## Lipopolysaccharide versus untreated Kdm5b knockout immortalized mouse microglial (IMG) cells [1-241 of 723]

IMG microglial cells in which the histone demethylase KDM5B had been disrupted by CRISPR, kept as a pool of edited cells, were exposed to 10 ng/mL bacterial lipopolysaccharide for 24 hours and compared with untreated knockout cells. Lipopolysaccharide activates Toll-like receptor 4, triggering inflammatory cytokine production and a type I interferon response.

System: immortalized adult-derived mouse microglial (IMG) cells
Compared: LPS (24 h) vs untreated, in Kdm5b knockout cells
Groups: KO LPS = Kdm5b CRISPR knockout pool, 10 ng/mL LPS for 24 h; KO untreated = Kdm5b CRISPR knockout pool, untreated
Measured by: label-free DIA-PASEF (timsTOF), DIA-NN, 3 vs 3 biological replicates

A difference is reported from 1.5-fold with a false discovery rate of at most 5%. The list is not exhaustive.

Of 8025 proteins tested, 415 were higher and 308 lower in “KO LPS” than in “KO untreated”.

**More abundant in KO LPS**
Ptgs2 (Prostaglandin G/H synthase 2): 30×, 3/3 agree, q=9e-05; Acod1 (Cis-aconitate decarboxylase): 26×, 3/3 agree, q=9e-06; Pilra (Paired immunoglobulin-like type 2 receptor alpha): 24×, 3/3 agree, q=8e-05; Oasl1 (2'-5'-oligoadenylate synthase-like protein 1): 23×, 3/3 agree, q=0.001; Isg15 (Ubiquitin-like protein ISG15): 22×, 3/3 agree, q=9e-05; Gbp2 (Guanylate-binding protein 2): 19×, 3/3 agree, q=6e-05; Xaf1 (XIAP-associated factor 1): 15×, 3/3 agree, q=0.0002; Gbp3 (Guanylate-binding protein 3): 15×, 3/3 agree, q=4e-05.
Cmpk2 (UMP-CMP kinase 2, mitochondrial): 14×, 3/3 agree, q=0.0001; Ifi211 (Interferon-activable protein 211): 13×, 3/3 agree, q=0.002; Ccl2 (C-C motif chemokine 2): 13×, 3/3 agree, q=0.03; Ifit1 (Antiviral innate immune response effector IFIT1): 11×, 3/3 agree, q=2e-05; Ifi205a (Interferon-activable protein 205-A): 10×, 3/3 agree, q=0.0001; Oas2 (2'-5'-oligoadenylate synthase 2): 9.5×, 3/3 agree, q=0.0007; Dhx58 (ATP-dependent RNA helicase DHX58): 9.4×, 3/3 agree, q=0.0006; Cd40 (Tumor necrosis factor receptor superfamily member 5): 9.2×, 3/3 agree, q=0.0004.
Cth (Cystathionine gamma-lyase): 9×, 3/3 agree, q=8e-05; Spp1 (Osteopontin): 8.9×, 3/3 agree, q=4e-05; Slc15a3 (Solute carrier family 15 member 3): 8.8×, 3/3 agree, q=0.0001; Marcksl1 (MARCKS-related protein): 8.3×, 3/3 agree, q=0.0003; Il1rn (Interleukin-1 receptor antagonist protein): 7.5×, 3/3 agree, q=0.0009; Rigi (Antiviral innate immune response receptor RIG-I): 6.9×, 3/3 agree, q=9e-05; Arg2 (Arginase-2, mitochondrial): 6×, 3/3 agree, q=0.002; Ehd1 (EH domain-containing protein 1): 5.8×, 3/3 agree, q=5e-05.
Slc7a11 (Cystine/glutamate transporter): 5.5×, 3/3 agree, q=0.0007; Gpr84 (G-protein coupled receptor 84): 5.2×, 3/3 agree, q=0.0005; Hck (Tyrosine-protein kinase HCK): 5.2×, 3/3 agree, q=4e-05; Ifrd1 (Interferon-related developmental regulator 1): 5.1×, 3/3 agree, q=6e-05; Phf11 (PHD finger protein 11): 5×, 3/3 agree, q=0.0005; Siglec12 (Sialic acid-binding Ig-like lectin 12): 5×, 3/3 agree, q=0.0003; Plk2 (Serine/threonine-protein kinase PLK2): 5×, 3/3 agree, q=0.001; Marcks (Myristoylated alanine-rich C-kinase substrate): 4.9×, 3/3 agree, q=7e-05.
Ifitm3 (Interferon-induced transmembrane protein 3): 4.9×, 3/3 agree, q=6e-05; Lgals9 (Galectin-9): 4.9×, 3/3 agree, q=0.0002; Fam53c (Protein FAM53C): 4.8×, 2/2 agree, q=0.03; Lcp2 (Lymphocyte cytosolic protein 2): 4.7×, 3/3 agree, q=0.001; Samd9l (Sterile alpha motif domain-containing protein 9-like): 4.7×, 3/3 agree, q=0.0003; Parp14 (Protein mono-ADP-ribosyltransferase PARP14): 4.7×, 3/3 agree, q=0.0003; Irak3 (Interleukin-1 receptor-associated kinase 3): 4.6×, 3/3 agree, q=0.0001; Slc28a2 (Sodium/nucleoside cotransporter 2): 4.6×, 3/3 agree, q=0.002.
Oas3 (2'-5'-oligoadenylate synthase 3): 4.6×, 3/3 agree, q=6e-05; Lrrc25 (Leucine-rich repeat-containing protein 25): 4.3×, 3/3 agree, q=6e-05; Ifih1 (Interferon-induced helicase C domain-containing protein 1): 4.2×, 3/3 agree, q=0.0002; Cebpd (CCAAT/enhancer-binding protein delta): 4.2×, 3/3 agree, q=0.004; Nadk (NAD kinase): 4.1×, 3/3 agree, q=4e-05; Oas1a (2'-5'-oligoadenylate synthase 1A): 4.1×, 3/3 agree, q=9e-05; Ifi204 (Interferon-activable protein 204): 4×, 3/3 agree, q=0.0002; Igtp (Immunity-related GTPase family M protein 3): 4×, 3/3 agree, q=0.0002.
Pstpip2 (Proline-serine-threonine phosphatase-interacting protein 2): 4×, 3/3 agree, q=0.003; Helz2 (3'-5' exoribonuclease HELZ2): 3.9×, 3/3 agree, q=5e-05; Clec4e (C-type lectin domain family 4 member E): 3.9×, 3/3 agree, q=4e-05; Rnf213 (E3 ubiquitin-protein ligase RNF213): 3.9×, 3/3 agree, q=8e-05; Ca13 (Carbonic anhydrase 13): 3.8×, 3/3 agree, q=9e-05; Ifit2 (Interferon-induced protein with tetratricopeptide repeats 2): 3.6×, 3/3 agree, q=0.003; Zfp36 (mRNA decay activator protein ZFP36): 3.6×, 3/3 agree, q=0.0008; Slfn2 (Schlafen family member 2): 3.6×, 3/3 agree, q=0.0001.
Relb (Transcription factor RelB): 3.5×, 3/3 agree, q=0.0007; Fas (Tumor necrosis factor receptor superfamily member 6): 3.5×, 3/3 agree, q=0.02; Tmem176a (Transmembrane protein 176A): 3.5×, 3/3 agree, q=0.005; Cd74 (H-2 class II histocompatibility antigen gamma chain): 3.5×, 3/3 agree, q=0.0001; Gvin1 (Interferon-induced very large GTPase 1): 3.5×, 3/3 agree, q=0.0004; Rhoc (Rho-related GTP-binding protein RhoC): 3.5×, 3/3 agree, q=0.0001; Rsad2 (S-adenosylmethionine-dependent nucleotide dehydratase RSAD2): 3.4×, 3/3 agree, q=0.05; St3gal1 (CMP-N-acetylneuraminate-beta-galactosamide-alpha-2,3-sialyltransferase 1): 3.4×, 3/3 agree, q=0.0001.
Dusp4 (Dual specificity protein phosphatase 4): 3.3×, 3/3 agree, q=0.002; Bcl2a1 (Bcl-2-related protein A1): 3.3×, 2/2 agree, q=0.009; Cd274 (Programmed cell death 1 ligand 1): 3.3×, 3/3 agree, q=0.002; Cd5 (T-cell surface glycoprotein CD5): 3.2×, 3/3 agree, q=0.0002; Stat1 (Signal transducer and activator of transcription 1): 3.2×, 3/3 agree, q=0.0003; Sqstm1 (Sequestosome-1): 3.2×, 3/3 agree, q=0.008; Fcgr2 (Low affinity immunoglobulin gamma Fc region receptor II): 3.1×, 3/3 agree, q=0.0001; Tmem176b (Transmembrane protein 176B): 3.1×, 3/3 agree, q=0.0005.
Wipf1 (WAS/WASL-interacting protein family member 1): 3.1×, 3/3 agree, q=0.002; Slc11a2 (Natural resistance-associated macrophage protein 2): 3.1×, 3/3 agree, q=6e-05; Ampd3 (AMP deaminase 3): 3.1×, 3/3 agree, q=9e-05; Irgm1 (Immunity-related GTPase family M protein 1): 3.1×, 3/3 agree, q=6e-05; Ass1 (Argininosuccinate synthase): 3.1×, 3/3 agree, q=0.0007; Zyx (Zyxin): 3×, 3/3 agree, q=0.003; Zswim6 (Zinc finger SWIM domain-containing protein 6): 3×, 3/3 agree, q=0.03; Sod2 (Superoxide dismutase [Mn], mitochondrial): 3×, 3/3 agree, q=0.0004.
Plcb4 (1-phosphatidylinositol 4,5-bisphosphate phosphodiesterase): 3×, 3/3 agree, q=0.02; Rab11fip1 (Rab11 family-interacting protein 1): 3×, 3/3 agree, q=0.0004; Ifit3 (Interferon-induced protein with tetratricopeptide repeats 3): 3×, 3/3 agree, q=0.04; Nfkb2 (Nuclear factor NF-kappa-B p100 subunit): 3×, 3/3 agree, q=8e-05; Rgs3 (Regulator of G-protein signaling 3): 3×, 3/3 agree, q=0.001; Prdx5 (Peroxiredoxin-5, mitochondrial): 2.9×, 3/3 agree, q=0.0008; Vasp (Vasodilator-stimulated phosphoprotein): 2.9×, 3/3 agree, q=0.0001; Nlrp3 (NACHT, LRR and PYD domains-containing protein 3): 2.9×, 3/3 agree, q=9e-05.
Sp100 (Nuclear autoantigen Sp-100): 2.8×, 3/3 agree, q=0.007; Icam1 (Intercellular adhesion molecule 1): 2.8×, 3/3 agree, q=0.0008; Trafd1 (TRAF-type zinc finger domain-containing protein 1): 2.8×, 3/3 agree, q=0.001; Filip1l (Filamin A-interacting protein 1-like): 2.8×, 3/3 agree, q=0.0003; Kank3 (KN motif and ankyrin repeat domain-containing protein 3): 2.8×, 3/3 agree, q=0.002; Fkbp7 (Peptidyl-prolyl cis-trans isomerase FKBP7): 2.7×, 3/3 agree, q=0.05; Parp9 (Protein mono-ADP-ribosyltransferase PARP9): 2.7×, 3/3 agree, q=9e-05; Igf2bp2 (Insulin-like growth factor 2 mRNA-binding protein 2): 2.7×, 3/3 agree, q=0.002.
Nfil3 (Nuclear factor interleukin-3-regulated protein): 2.7×, 3/3 agree, q=0.0003; Micall2 (MICAL-like protein 2): 2.7×, 3/3 agree, q=0.0008; Eif4ebp1 (Eukaryotic translation initiation factor 4E-binding protein 1): 2.7×, 3/3 agree, q=0.002; Lilrb4b (Leukocyte immunoglobulin-like receptor subfamily B member 4B): 2.7×, 3/3 agree, q=0.001; Cebpb (CCAAT/enhancer-binding protein beta): 2.7×, 3/3 agree, q=0.0003; Epsti1 (Epithelial-stromal interaction protein 1): 2.7×, 3/3 agree, q=0.03; Bst2 (Bone marrow stromal antigen 2): 2.6×, 3/3 agree, q=0.002; Galnt3 (Polypeptide N-acetylgalactosaminyltransferase 3): 2.6×, 3/3 agree, q=0.01.
Mdm2 (E3 ubiquitin-protein ligase Mdm2): 2.6×, 3/3 agree, q=0.005; Ell2 (RNA polymerase II elongation factor ELL2): 2.6×, 3/3 agree, q=0.008; Creb5 (Cyclic AMP-responsive element-binding protein 5): 2.6×, 3/3 agree, q=0.01; Stap1 (Signal-transducing adaptor protein 1): 2.6×, 3/3 agree, q=0.0003; Lilrb4a (Leukocyte immunoglobulin-like receptor subfamily B member 4A): 2.6×, 3/3 agree, q=0.001; Trex1 (Three-prime repair exonuclease 1): 2.6×, 3/3 agree, q=0.0002; Lgals3bp (Galectin-3-binding protein): 2.6×, 3/3 agree, q=0.003; Ifi203 (Interferon-activable protein 203): 2.6×, 3/3 agree, q=0.01.

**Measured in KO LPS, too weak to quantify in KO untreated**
Fpr1 (fMet-Leu-Phe receptor): 3/3 replicates; Lcn2 (Neutrophil gelatinase-associated lipocalin): 3/3 replicates; Saa3 (Serum amyloid A-3 protein): 3/3 replicates; Pyhin1 (Pyrin and HIN domain-containing protein 1): 3/3 replicates; Ets2 (Protein C-ets-2): 3/3 replicates; Il1b (Interleukin-1 beta): 3/3 replicates; Cxcl2 (C-X-C motif chemokine 2): 3/3 replicates; Pilrb (Paired immunoglobulin-like type 2 receptor beta): 3/3 replicates; Rtp4 (Receptor-transporting protein 4): 3/3 replicates; Gch1 (GTP cyclohydrolase 1): 3/3 replicates; Oasl2 (2'-5'-oligoadenylate synthase-like protein 2): 3/3 replicates; Ccl5 (C-C motif chemokine 5): 3/3 replicates; Cxcl10 (C-X-C motif chemokine 10): 3/3 replicates; Gbp5 (Guanylate-binding protein 5): 3/3 replicates; Mllt11 (Protein AF1q): 3/3 replicates; Casp4 (Caspase-4): 3/3 replicates; Parp8 (Protein mono-ADP-ribosyltransferase PARP8): 3/3 replicates.

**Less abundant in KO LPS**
Pdcd4 (Programmed cell death protein 4): 6.5×, 3/3 agree, q=0.0007; Adgre5 (Adhesion G protein-coupled receptor E5): 6.1×, 3/3 agree, q=7e-05; Lrrc58 (Leucine-rich repeat-containing protein 58): 5.5×, 3/3 agree, q=6e-05; Clec7a (C-type lectin domain family 7 member A): 5.1×, 2/2 agree, q=0.0004; Entpd1 (Ectonucleoside triphosphate diphosphohydrolase 1): 4.4×, 3/3 agree, q=0.002; Trem2 (Triggering receptor expressed on myeloid cells 2): 4.1×, 3/3 agree, q=0.0003; Arl4c (ADP-ribosylation factor-like protein 4C): 4×, 3/3 agree, q=9e-05; Vsir (V-type immunoglobulin domain-containing suppressor of T-cell activation): 3.8×, 2/2 agree, q=0.0008; Colec12 (Collectin-12): 3.7×, 3/3 agree, q=0.0004; Fzd7 (Frizzled-7): 3.5×, 3/3 agree, q=0.005; Cd93 (Complement component C1q receptor): 3.5×, 3/3 agree, q=0.0003; Hpse (Heparanase): 3.5×, 3/3 agree, q=9e-05; Igf1 (Insulin-like growth factor 1): 3.5×, 3/3 agree, q=0.0009; Slc26a11 (Sodium-independent sulfate anion transporter): 3.4×, 2/2 agree, q=0.006; Abcd2 (ATP-binding cassette sub-family D member 2): 3.4×, 3/3 agree, q=9e-05; Capn5 (Calpain-5): 3.3×, 3/3 agree, q=0.0001; Cd200r4 (Cell surface glycoprotein CD200 receptor 4): 3.2×, 3/3 agree, q=0.002; Itga6 (Integrin alpha-6): 3.1×, 3/3 agree, q=0.0005; Il6ra (Interleukin-6 receptor subunit alpha): 3.1×, 3/3 agree, q=0.0009; Hfe (Hereditary hemochromatosis protein homolog): 3.1×, 3/3 agree, q=0.001; Sgsh (Heparan N-sulfatase): 3×, 3/3 agree, q=0.0008; Rasgrp3 (RAS, guanyl-releasing protein 3): 3×, 3/3 agree, q=0.002; Lrp1 (Prolow-density lipoprotein receptor-related protein 1): 2.9×, 3/3 agree, q=7e-05; Hal (Histidine ammonia-lyase): 2.8×, 2/2 agree, q=0.02.
Lmo2 (Rhombotin-2): 2.8×, 3/3 agree, q=0.01; Plod1 (Procollagen-lysine,2-oxoglutarate 5-dioxygenase 1): 2.8×, 3/3 agree, q=9e-05; Hacl1 (2-hydroxyacyl-CoA lyase 1): 2.8×, 2/2 agree, q=0.01; Csf1r (Macrophage colony-stimulating factor 1 receptor): 2.7×, 3/3 agree, q=0.0001; Cd28 (T-cell-specific surface glycoprotein CD28): 2.6×, 3/3 agree, q=0.001; Lgmn (Legumain): 2.6×, 3/3 agree, q=0.03; Rab7b (Ras-related protein Rab-7b): 2.6×, 3/3 agree, q=0.0005; Ifi30 (Gamma-interferon-inducible lysosomal thiol reductase): 2.6×, 3/3 agree, q=0.01; Tm6sf1 (Transmembrane 6 superfamily member 1): 2.5×, 3/3 agree, q=0.007; Itgb5 (Integrin beta-5): 2.5×, 3/3 agree, q=0.0002; Mthfs (5-formyltetrahydrofolate cyclo-ligase): 2.5×, 3/3 agree, q=0.03; Ptprs (Receptor-type tyrosine-protein phosphatase S): 2.5×, 3/3 agree, q=0.002; Rin2 (Ras and Rab interactor 2): 2.5×, 3/3 agree, q=0.001; Deptor (DEP domain-containing mTOR-interacting protein): 2.5×, 3/3 agree, q=0.004; 9930111J21Rik2 (RIKEN cDNA 9930111J21 gene 2): 2.5×, 3/3 agree, q=0.001; Nrp1 (Neuropilin-1): 2.5×, 3/3 agree, q=0.0004; Rubcnl (Protein associated with UVRAG as autophagy enhancer): 2.4×, 2/2 agree, q=0.005; Mgst3 (Glutathione S-transferase 3, mitochondrial): 2.4×, 3/3 agree, q=0.01; Furin (Furin): 2.4×, 2/2 agree, q=0.02; Ankh (Mineralization regulator ANKH): 2.4×, 2/2 agree, q=0.003; Gm2a (Ganglioside GM2 activator): 2.3×, 3/3 agree, q=0.01; Dag1 (Dystroglycan 1): 2.3×, 3/3 agree, q=0.002; Sft2d2 (Vesicle transport protein SFT2B): 2.3×, 3/3 agree, q=0.02; Man1c1 (alpha-1,2-Mannosidase): 2.3×, 3/3 agree, q=0.0002.
Gdf3 (Growth/differentiation factor 3): 2.3×, 3/3 agree, q=0.04; P2rx7 (P2X purinoceptor 7): 2.3×, 3/3 agree, q=0.0007; Mgst1 (Microsomal glutathione S-transferase 1): 2.3×, 3/3 agree, q=0.02; Ptms (Parathymosin): 2.3×, 3/3 agree, q=0.003; Kdsr (3-ketodihydrosphingosine reductase): 2.3×, 3/3 agree, q=0.0001; Mdp1 (Magnesium-dependent phosphatase 1): 2.2×, 3/3 agree, q=0.02; Chchd7 (Coiled-coil-helix-coiled-coil-helix domain-containing protein 7): 2.2×, 3/3 agree, q=0.04; Lsp1 (Lymphocyte-specific protein 1): 2.2×, 3/3 agree, q=0.01; Tec (Tyrosine-protein kinase Tec): 2.2×, 3/3 agree, q=0.002; Tcp11l2 (T-complex protein 11-like protein 2): 2.1×, 3/3 agree, q=0.01; Adss1 (Adenylosuccinate synthetase isozyme 1): 2.1×, 3/3 agree, q=0.0007; Il17ra (Interleukin-17 receptor A): 2.1×, 3/3 agree, q=0.02; Siae (Sialate O-acetylesterase): 2.1×, 3/3 agree, q=0.04; Man2b1 (Lysosomal alpha-mannosidase): 2.1×, 3/3 agree, q=0.0006; Tmem154 (Transmembrane protein 154): 2.1×, 3/3 agree, q=0.003; Nrm (Nurim): 2.1×, 3/3 agree, q=0.008; Tpcn1 (Two pore calcium channel protein 1): 2.1×, 3/3 agree, q=0.0005; Sema4b (Semaphorin-4B): 2.1×, 3/3 agree, q=0.01; Gna12 (Guanine nucleotide-binding protein subunit alpha-12): 2.1×, 3/3 agree, q=0.02; Klhl6 (Kelch-like protein 6): 2.1×, 3/3 agree, q=0.004; Stx2 (Syntaxin-2): 2.1×, 3/3 agree, q=0.03; Tspan14 (Tetraspanin-14): 2.1×, 3/3 agree, q=0.007; Kifc3 (Kinesin-like protein KIFC3): 2.1×, 2/2 agree, q=0.01; Dnajb14 (DnaJ homolog subfamily B member 14): 2.1×, 3/3 agree, q=0.005.
Dnase1l1 (Deoxyribonuclease-1-like 1): 2×, 3/3 agree, q=0.01; Snx29 (Sorting nexin-29): 2×, 3/3 agree, q=0.001; Tmlhe (Trimethyllysine dioxygenase, mitochondrial): 2×, 3/3 agree, q=0.001; Fam107b (Protein FAM107B): 2×, 3/3 agree, q=0.03; Acad12 (Acyl-Coenzyme A dehydrogenase family, member 12): 2×, 3/3 agree, q=0.01; Irf8 (Interferon regulatory factor 8): 2×, 3/3 agree, q=0.005; Naglu (Alpha-N-acetylglucosaminidase): 2×, 3/3 agree, q=0.007; Slc29a3 (Equilibrative nucleoside transporter 3): 2×, 3/3 agree, q=0.002; Mical1 ([F-actin]-monooxygenase MICAL1): 2×, 3/3 agree, q=0.001; Aatk (Serine/threonine-protein kinase LMTK1): 2×, 3/3 agree, q=0.02; Fads1 (Acyl-CoA (8-3)-desaturase): 2×, 3/3 agree, q=0.0009; Bckdha (2-oxoisovalerate dehydrogenase subunit alpha, mitochondrial): 2×, 3/3 agree, q=0.005; Ndufa1 (NADH dehydrogenase [ubiquinone] 1 alpha subcomplex subunit 1): 2×, 3/3 agree, q=0.007; Mettl7a1 (Methyltransferase-like 7A1): 2×, 3/3 agree, q=0.005; Map2k6 (Dual specificity mitogen-activated protein kinase kinase 6): 2×, 3/3 agree, q=0.007; Wdr90 (WD repeat-containing protein 90): 2×, 3/3 agree, q=0.03; Cd300a (CMRF35-like molecule 8): 2×, 3/3 agree, q=0.004; Pla2g15 (Lysosomal phospholipase A and acyltransferase): 1.9×, 3/3 agree, q=0.006; Ech1 (Delta(3,5)-Delta(2,4)-dienoyl-CoA isomerase, mitochondrial): 1.9×, 3/3 agree, q=0.007; Akr7a2 (Aflatoxin B1 aldehyde reductase member 2): 1.9×, 3/3 agree, q=0.02; Arhgap15 (Rho GTPase-activating protein 15): 1.9×, 3/3 agree, q=0.01; Nfkbib (NF-kappa-B inhibitor beta): 1.9×, 3/3 agree, q=0.04; Cadm1 (Cell adhesion molecule 1): 1.9×, 3/3 agree, q=0.01; Man2a2 (Alpha-mannosidase 2x): 1.9×, 3/3 agree, q=0.01.
Syngr1 (Synaptogyrin-1): 1.9×, 3/3 agree, q=0.03; Tpgs1 (Tubulin polyglutamylase complex subunit 1): 1.9×, 3/3 agree, q=0.03; Dpp7 (Dipeptidyl peptidase 2): 1.9×, 3/3 agree, q=0.001; Cd81 (CD81 antigen): 1.9×, 3/3 agree, q=0.01; Acox3 (Peroxisomal acyl-coenzyme A oxidase 3): 1.9×, 3/3 agree, q=0.0009; Pald1 (Paladin): 1.9×, 3/3 agree, q=0.0009; Tob1 (Protein Tob1): 1.9×, 3/3 agree, q=0.02; Rcbtb2 (RCC1 and BTB domain-containing protein 2): 1.9×, 3/3 agree, q=0.007; Cd84 (SLAM family member 5): 1.9×, 3/3 agree, q=0.002; Fbxl20 (F-box/LRR-repeat protein 20): 1.9×, 3/3 agree, q=0.02; Echdc3 (Enoyl-CoA hydratase domain-containing protein 3, mitochondrial): 1.9×, 3/3 agree, q=0.003; Poglut3 (Protein O-glucosyltransferase 3): 1.9×, 3/3 agree, q=0.009; Ttc38 (Tetratricopeptide repeat protein 38): 1.9×, 3/3 agree, q=0.008; Tmem144 (Transmembrane protein 144): 1.9×, 3/3 agree, q=0.004; Rab11fip5 (Rab11 family-interacting protein 5): 1.9×, 3/3 agree, q=0.002; Etfdh (Electron transfer flavoprotein-ubiquinone oxidoreductase, mitochondrial): 1.9×, 3/3 agree, q=0.0005.

Prostaglandin synthase Ptgs2, the itaconate-producing enzyme Acod1 and interferon-stimulated proteins such as Isg15 and Oasl1 rise over 20-fold. Il1b, Cxcl10, Ccl5 and Lcn2 appear only after stimulation. Microglial proteins including Trem2, Csf1r and Clec7a decrease.